== Tyrosine phosphorylation in human DOHH2 lymphoma cells after 2 h of CSK inhibition ==

DOHH2 cells, a germinal-centre-derived human B-cell lymphoma line, were exposed to a 500 nM CSK inhibitor or DMSO for 2 h. CSK phosphorylates the C-terminal inhibitory tyrosine of Src-family kinases, so its inhibition releases these kinases. Tyrosine-phosphorylated peptides were enriched with an anti-phosphotyrosine antibody.

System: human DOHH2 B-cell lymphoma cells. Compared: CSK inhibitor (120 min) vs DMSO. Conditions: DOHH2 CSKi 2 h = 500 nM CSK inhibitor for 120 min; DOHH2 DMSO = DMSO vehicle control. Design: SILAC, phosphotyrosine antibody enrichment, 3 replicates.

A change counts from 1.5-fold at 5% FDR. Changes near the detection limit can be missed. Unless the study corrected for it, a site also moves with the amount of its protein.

Of 632 tyrosine phosphorylation sites compared, 50 were higher and 120 lower in “DOHH2 CSKi 2 h” than in “DOHH2 DMSO”.

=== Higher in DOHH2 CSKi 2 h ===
• CSK Y184 (Tyrosine-protein kinase CSK) [P41240]  8.6x, 3/3 agree
• LYN Y32 (Tyrosine-protein kinase Lyn) [P07948]  7x, 3/3 agree
• INPPL1 Y986 (Phosphatidylinositol 3,4,5-trisphosphate 5-phosphatase 2) [O15357]  5.3x, 3/3 agree
• SHC1 Y427 (SHC-transforming protein 1) [P29353]  4.5x, 3/3 agree
• ITSN2 Y553 (Intersectin-2) [Q9NZM3]  4.2x, 3/3 agree
• SHC1 Y349 (SHC-transforming protein 1) [P29353]  3.9x, 2/2 agree
• ZDHHC13 Y59 (Palmitoyltransferase ZDHHC13) [Q8IUH4]  3.6x, 2/2 agree
• INPP5D Y221 (Phosphatidylinositol 3,4,5-trisphosphate 5-phosphatase 1) [Q92835]  3.5x, 2/2 agree
• CLTC Y1211 (Clathrin heavy chain 1) [Q00610]  3.5x, 3/3 agree
• TPP2 Y1056 (Tripeptidyl-peptidase 2) [P29144]  3.4x, 2/2 agree
• INPP5D Y915 (Phosphatidylinositol 3,4,5-trisphosphate 5-phosphatase 1) [Q92835]  3.3x, 3/3 agree
• HGS Y216 (Hepatocyte growth factor-regulated tyrosine kinase substrate) [O14964]  3x, 3/3 agree
• SRSF9 Y70 (Serine/arginine-rich splicing factor 9) [Q13242]  3x, 3/3 agree
• HNRNPM Y681 (Heterogeneous nuclear ribonucleoprotein M) [P52272]  2.8x, 3/3 agree
• CLTC Y1206 (Clathrin heavy chain 1) [Q00610]  2.7x, 3/3 agree
• CLTC Y1477 (Clathrin heavy chain 1) [Q00610]  2.6x, 3/3 agree
• PAG1 Y227 (Phosphoprotein associated with glycosphingolipid-enriched microdomains 1) [Q9NWQ8]  2.5x, 3/3 agree
• CRKL Y251 (Crk-like protein) [P46109]  2.4x, 2/2 agree
• STAM Y198 (Signal transducing adapter molecule 1) [Q92783]  2.4x, 2/2 agree
• CLTC Y1096 (Clathrin heavy chain 1) [Q00610]  2.2x, 3/3 agree
• SDHA Y543 (Succinate dehydrogenase [ubiquinone] flavoprotein subunit, mitochondrial) [P31040]  2.2x, 2/2 agree
• CLTC Y634 (Clathrin heavy chain 1) [Q00610]  2.1x, 3/3 agree
• LCP1 Y276 (Plastin-2) [P13796]  2x, 2/2 agree
• CAD Y1343 (Multifunctional protein CAD) [P27708]  2x, 2/2 agree
• MAPK3 Y204 (Mitogen-activated protein kinase 3) [P27361]  1.9x, 2/2 agree
• MCEMP1 Y38 (Mast cell-expressed membrane protein 1) [Q8IX19]  1.9x, 3/3 agree
• SRSF1 Y170 (Serine/arginine-rich splicing factor 1) [Q07955]  1.8x, 3/3 agree
• GOT2 Y401 (Aspartate aminotransferase, mitochondrial) [P00505]  1.8x, 2/2 agree
• RALY Y57 (RNA-binding protein Raly) [Q9UKM9]  1.8x, 3/3 agree
• SYK Y203 (Tyrosine-protein kinase SYK) [P43405]  1.8x, 3/3 agree
• RBM14 Y114 (RNA-binding protein 14) [Q96PK6]  1.8x, 3/3 agree
• EWSR1 Y278 (RNA-binding protein EWS) [Q01844]  1.8x, 3/3 agree
• QARS1 Y491 (Glutamine--tRNA ligase) [P47897]  1.8x, 2/2 agree
• POC5 Y267 (Centrosomal protein POC5) [Q8NA72]  1.7x, 3/3 agree
• SWAP70 Y517 (Switch-associated protein 70) [Q9UH65]  1.7x, 2/2 agree
• DOK3 Y432 (Docking protein 3) [Q7L591]  1.7x, 2/2 agree
• AKNA Y1224 (Microtubule organization protein AKNA) [Q7Z591]  1.7x, 2/2 agree
• HCK Y209 (Tyrosine-protein kinase HCK) [P08631]  1.6x, 3/3 agree
• CD19 Y348 (B-lymphocyte antigen CD19) [P15391]  1.6x, 3/3 agree
• FCMR Y315 (Immunoglobulin mu Fc receptor) [O60667]  1.6x, 3/3 agree
• EZR Y291 (Ezrin) [P15311]  1.6x, 3/3 agree
• DBI Y29 (Acyl-CoA-binding protein) [P07108]  1.6x, 3/3 agree
• G6PD Y503 (Glucose-6-phosphate 1-dehydrogenase) [P11413]  1.6x, 2/2 agree
• WRNIP1 Y500 (ATPase WRNIP1) [Q96S55]  1.6x, 3/3 agree
• LCP1 Y374 (Plastin-2) [P13796]  1.6x, 3/3 agree
• LCP1 Y417 (Plastin-2) [P13796]  1.6x, 3/3 agree
• NCL Y462 (Nucleolin) [P19338]  1.5x, 3/3 agree
• AHCY Y193 (Adenosylhomocysteinase) [P23526]  1.5x, 3/3 agree
• BLK Y389 (Tyrosine-protein kinase Blk) [P51451]  1.5x, 3/3 agree
• PDHA1 Y301 (Pyruvate dehydrogenase E1 component subunit alpha, somatic form, mitochondrial) [P08559]  1.5x, 3/3 agree

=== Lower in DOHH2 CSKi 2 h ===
• STAT6 Y641 (Signal transducer and activator of transcription 6) [P42226]  13x, 2/2 agree
• DIDO1 Y1700 (Death-inducer obliterator 1) [Q9BTC0]  7.5x, 2/2 agree
• NUMA1 Y1774 (Nuclear mitotic apparatus protein 1) [Q14980]  6.4x, 3/3 agree
• BTK Y551 (Tyrosine-protein kinase BTK) [Q06187]  6.1x, 3/3 agree
• PRRC2B Y1141 (Protein PRRC2B) [Q5JSZ5]  5.6x, 3/3 agree
• RPF2 Y263 (Ribosome production factor 2 homolog) [Q9H7B2]  5.6x, 3/3 agree
• LYN Y508 (Tyrosine-protein kinase Lyn) [P07948]  5.6x, 3/3 agree
• AKAP11 Y424 (A-kinase anchor protein 11) [Q9UKA4]  5.5x, 3/3 agree
• PPP1R18 Y230 (Phostensin) [Q6NYC8]  5.2x, 2/2 agree
• PPP1CB Y306 (Serine/threonine-protein phosphatase PP1-beta catalytic subunit) [P62140]  5.2x, 3/3 agree
• INPP5D Y1022 (Phosphatidylinositol 3,4,5-trisphosphate 5-phosphatase 1) [Q92835]  4.2x, 3/3 agree
• FAM120A Y431 (Constitutive coactivator of PPAR-gamma-like protein 1) [Q9NZB2]  4.1x, 3/3 agree
• NUMA1 Y1836 (Nuclear mitotic apparatus protein 1) [Q14980]  4x, 3/3 agree
• FERMT3 Y504 (Fermitin family homolog 3) [Q86UX7]  3.9x, 3/3 agree
• FUS Y468 (RNA-binding protein FUS) [P35637]  3.8x, 3/3 agree
• TENT4A Y589 (Terminal nucleotidyltransferase 4A) [Q5XG87]  3.7x, 3/3 agree
• ATXN2L Y349 (Ataxin-2-like protein) [Q8WWM7]  3.6x, 3/3 agree
• PPP1CA Y306 (Serine/threonine-protein phosphatase PP1-alpha catalytic subunit) [P62136]  3.6x, 3/3 agree
• CDV3 Y190 (Protein CDV3 homolog) [Q9UKY7]  3.6x, 3/3 agree
• PRKCD Y313 (Protein kinase C delta type) [Q05655]  3.6x, 3/3 agree
• PAICS Y22 (Bifunctional phosphoribosylaminoimidazole carboxylase/phosphoribosylaminoimidazole succinocarboxamide synthetase) [P22234]  3.5x, 2/2 agree
• PIK3AP1 Y419 (Phosphoinositide 3-kinase adapter protein 1) [Q6ZUJ8]  3.5x, 3/3 agree
• HNRNPA0 Y180 (Heterogeneous nuclear ribonucleoprotein A0) [Q13151]  3.4x, 3/3 agree
• ERCC3 Y758 (General transcription and DNA repair factor IIH helicase/translocase subunit XPB) [P19447]  3.2x, 3/3 agree
• DOK1 Y409 (Docking protein 1) [Q99704]  3.2x, 3/3 agree
• FER Y714 (Tyrosine-protein kinase Fer) [P16591]  3.1x, 3/3 agree
• LAS1L Y536 (Ribosomal biogenesis protein LAS1L) [Q9Y4W2]  3.1x, 3/3 agree
• CD84 Y279 (SLAM family member 5) [Q9UIB8]  3.1x, 3/3 agree
• HCLS1 Y198 (Hematopoietic lineage cell-specific protein) [P14317]  3x, 2/2 agree
• ACTR10 Y4 (Actin-related protein 10) [Q9NZ32]  3x, 3/3 agree
• STX12 Y3 (Syntaxin-12) [Q86Y82]  3x, 2/2 agree
• THRAP3 Y228 (Thyroid hormone receptor-associated protein 3) [Q9Y2W1]  3x, 3/3 agree
• NFYA Y266 (Nuclear transcription factor Y subunit alpha) [P23511]  3x, 3/3 agree
• IGBP1 Y277 (Immunoglobulin-binding protein 1) [P78318]  3x, 2/2 agree
• ABI1 Y198 (Abl interactor 1) [Q8IZP0]  2.9x, 2/2 agree
• CYFIP1/CYFIP2 Y1054 (Cytoplasmic FMR1-interacting protein 1) [Q7L576]  2.9x, 3/3 agree
• DOK3 Y208 (Docking protein 3) [Q7L591]  2.9x, 3/3 agree
• MYH9 Y11 (Myosin-9) [P35579]  2.8x, 3/3 agree
• EIF2A Y250 (Eukaryotic translation initiation factor 2A) [Q9BY44]  2.8x, 3/3 agree
• PTK2B Y579 (Protein-tyrosine kinase 2-beta) [Q14289]  2.8x, 2/2 agree
• TAGLN2 Y192 (Transgelin-2) [P37802]  2.8x, 2/2 agree
• PIK3AP1 Y570 (Phosphoinositide 3-kinase adapter protein 1) [Q6ZUJ8]  2.8x, 3/3 agree
• BAIAP2L1 Y274 (BAR/IMD domain-containing adapter protein 2-like 1) [Q9UHR4]  2.8x, 3/3 agree
• KHDRBS1 Y440 (KH domain-containing, RNA-binding, signal transduction-associated protein 1) [Q07666]  2.7x, 3/3 agree
• SERBP1 Y207 (SERPINE1 mRNA-binding protein 1) [Q8NC51]  2.7x, 3/3 agree
• CXXC1 Y405 (CXXC-type zinc finger protein 1) [Q9P0U4]  2.7x, 2/2 agree
• SEC16A Y991 (Protein transport protein Sec16A) [O15027]  2.7x, 3/3 agree
• PRKCD Y334 (Protein kinase C delta type) [Q05655]  2.6x, 2/2 agree
• SF3B2 Y806 (Splicing factor 3B subunit 2) [Q13435]  2.6x, 3/3 agree
• PTPN11 Y580 (Tyrosine-protein phosphatase non-receptor type 11) [Q06124]  2.6x, 3/3 agree
• INTS4 Y10 (Integrator complex subunit 4) [Q96HW7]  2.6x, 3/3 agree
• PYM1 Y45 (Partner of Y14 and mago) [Q9BRP8]  2.6x, 2/2 agree
• STAT1 Y701 (Signal transducer and activator of transcription 1-alpha/beta) [P42224]  2.5x, 3/3 agree
• PTPRA Y798 (Receptor-type tyrosine-protein phosphatase alpha) [P18433]  2.5x, 3/3 agree
• RRP12 Y1251 (RRP12-like protein) [Q5JTH9]  2.5x, 3/3 agree
• HNRNPA1 Y347 (Heterogeneous nuclear ribonucleoprotein A1) [P09651]  2.5x, 3/3 agree
• IKZF1 Y413 (DNA-binding protein Ikaros) [Q13422]  2.5x, 3/3 agree
• ZNF608 Y1088 (Zinc finger protein 608) [Q9ULD9]  2.4x, 3/3 agree
• OCIAD1 Y199 (OCIA domain-containing protein 1) [Q9NX40]  2.4x, 2/2 agree
• POLR2B Y845 (DNA-directed RNA polymerase II subunit RPB2) [P30876]  2.4x, 3/3 agree
• GIT1 Y545 (ARF GTPase-activating protein GIT1) [Q9Y2X7]  2.4x, 3/3 agree
• FXR1 Y477 (RNA-binding protein FXR1) [P51114]  2.3x, 2/2 agree
• KIF23 Y582 (Kinesin-like protein KIF23) [Q02241]  2.3x, 3/3 agree
• GATAD2B Y317 (Transcriptional repressor p66-beta) [Q8WXI9]  2.3x, 3/3 agree
• USP36 Y90 (Ubiquitin carboxyl-terminal hydrolase 36) [Q9P275]  2.3x, 2/2 agree
• ARHGAP42 Y376 (Rho GTPase-activating protein 42) [A6NI28]  2.3x, 3/3 agree
• HNRNPK Y323 (Heterogeneous nuclear ribonucleoprotein K) [P61978]  2.3x, 3/3 agree
• PLCG2 Y1217 (1-phosphatidylinositol 4,5-bisphosphate phosphodiesterase gamma-2) [P16885]  2.3x, 3/3 agree
• TAGLN2 Y8 (Transgelin-2) [P37802]  2.3x, 3/3 agree
• ELAVL1 Y5 (ELAV-like protein 1) [Q15717]  2.2x, 3/3 agree
• RBM15 Y336 (RNA-binding protein 15) [Q96T37]  2.2x, 3/3 agree
• SRSF3 Y13 (Serine/arginine-rich splicing factor 3) [P84103]  2.2x, 2/2 agree
• PTPRE Y696 (Receptor-type tyrosine-protein phosphatase epsilon) [P23469]  2.2x, 3/3 agree
• DDX20 Y462 (Probable ATP-dependent RNA helicase DDX20) [Q9UHI6]  2.2x, 2/2 agree
• TJP2 Y1118 (Tight junction protein 2) [Q9UDY2]  2.2x, 3/3 agree
• SLU7 Y297 (Pre-mRNA-splicing factor SLU7) [O95391]  2.1x, 3/3 agree
• STAM Y384 (Signal transducing adapter molecule 1) [Q92783]  2.1x, 3/3 agree
• ABL1 Y393 (Tyrosine-protein kinase ABL1) [P00519]  2.1x, 3/3 agree
• EMD Y161 (Emerin) [P50402]  2.1x, 3/3 agree
• STAP1 Y65 (Signal-transducing adaptor protein 1) [Q9ULZ2]  2x, 2/2 agree
• FAM111B Y108 (Serine protease FAM111B) [Q6SJ93]  2x, 3/3 agree
• SRRM2 Y2390 (Serine/arginine repetitive matrix protein 2) [Q9UQ35]  2x, 3/3 agree
• HNRNPA1 Y341 (Heterogeneous nuclear ribonucleoprotein A1) [P09651]  2x, 3/3 agree
• RBMX Y335 (RNA-binding motif protein, X chromosome) [P38159]  1.9x, 3/3 agree
• PTK2B Y580 (Protein-tyrosine kinase 2-beta) [Q14289]  1.9x, 3/3 agree
• NSFL1C Y167 (NSFL1 cofactor p47) [Q9UNZ2]  1.9x, 3/3 agree
• LYN Y265 (Tyrosine-protein kinase Lyn) [P07948]  1.9x, 3/3 agree
• GAR1 Y149 (H/ACA ribonucleoprotein complex subunit 1) [Q9NY12]  1.9x, 2/2 agree
• CD19 Y500 (B-lymphocyte antigen CD19) [P15391]  1.9x, 3/3 agree
• HSP90AB1 Y596 (Heat shock protein HSP 90-beta) [P08238]  1.9x, 3/3 agree
• DOCK11 Y1223 (Dedicator of cytokinesis protein 11) [Q5JSL3]  1.9x, 3/3 agree
• GCSAM Y148 (Germinal center-associated signaling and motility protein) [Q8N6F7]  1.8x, 3/3 agree
• PIK3AP1 Y694 (Phosphoinositide 3-kinase adapter protein 1) [Q6ZUJ8]  1.8x, 3/3 agree
• SIT1 Y90 (Signaling threshold-regulating transmembrane adapter 1) [Q9Y3P8]  1.8x, 3/3 agree
• FYN Y531 (Tyrosine-protein kinase Fyn) [P06241]  1.8x, 3/3 agree
• DHX9 Y148 (ATP-dependent RNA helicase A) [Q08211]  1.8x, 3/3 agree
• RPL8 Y133 (Large ribosomal subunit protein uL2) [P62917]  1.8x, 3/3 agree
• HCK Y522 (Tyrosine-protein kinase HCK) [P08631]  1.7x, 3/3 agree
• STAT5B Y699 (Signal transducer and activator of transcription 5B) [P51692]  1.7x, 3/3 agree
• IKZF3 Y96 (Zinc finger protein Aiolos) [Q9UKT9]  1.7x, 3/3 agree
• EBF2 Y403 (Transcription factor COE2) [Q9HAK2]  1.7x, 3/3 agree
• PTPN6 Y536 (Tyrosine-protein phosphatase non-receptor type 6) [P29350]  1.7x, 3/3 agree
• HNRNPC Y137 (Heterogeneous nuclear ribonucleoproteins C1/C2) [P07910]  1.7x, 3/3 agree
• PRPF8 Y2062 (Pre-mRNA-processing-splicing factor 8) [Q6P2Q9]  1.7x, 3/3 agree
• HNRNPM Y64 (Heterogeneous nuclear ribonucleoprotein M) [P52272]  1.7x, 3/3 agree
• ABI1 Y213 (Abl interactor 1) [Q8IZP0]  1.7x, 3/3 agree
• TMEM192 Y213 (Transmembrane protein 192) [Q8IY95]  1.7x, 3/3 agree
• LYN Y194 (Tyrosine-protein kinase Lyn) [P07948]  1.6x, 2/2 agree
• SYK Y352 (Tyrosine-protein kinase SYK) [P43405]  1.6x, 3/3 agree
• LCK Y192 (Tyrosine-protein kinase Lck) [P06239]  1.6x, 3/3 agree
• TEC Y519 (Tyrosine-protein kinase Tec) [P42680]  1.6x, 3/3 agree
• INPP5D Y865 (Phosphatidylinositol 3,4,5-trisphosphate 5-phosphatase 1) [Q92835]  1.6x, 3/3 agree
• LAT2 Y58 (Linker for activation of T-cells family member 2) [Q9GZY6]  1.6x, 2/2 agree
• OTUD6B Y272 (Deubiquitinase OTUD6B) [Q8N6M0]  1.6x, 2/2 agree
• TBCB Y98 (Tubulin-folding cofactor B) [Q99426]  1.6x, 3/3 agree
• ARHGAP35 Y1087 (Rho GTPase-activating protein 35) [Q9NRY4]  1.5x, 3/3 agree
• VASP Y39 (Vasodilator-stimulated phosphoprotein) [P50552]  1.5x, 3/3 agree
• LYN Y473 (Tyrosine-protein kinase Lyn) [P07948]  1.5x, 3/3 agree
• ITSN2 Y968 (Intersectin-2) [Q9NZM3]  1.5x, 3/3 agree
• HNRNPF Y246 (Heterogeneous nuclear ribonucleoprotein F) [P52597]  1.5x, 3/3 agree

STAT6 Y641 shows the largest decrease, and BTK Y551, LYN Y508 and PRKCD Y313 are also lower. Several clathrin heavy chain sites rise, along with LYN Y32, SHC1 and the SHIP phosphatases INPPL1 (Y986) and INPP5D (Y221, Y915), although INPP5D Y1022 falls.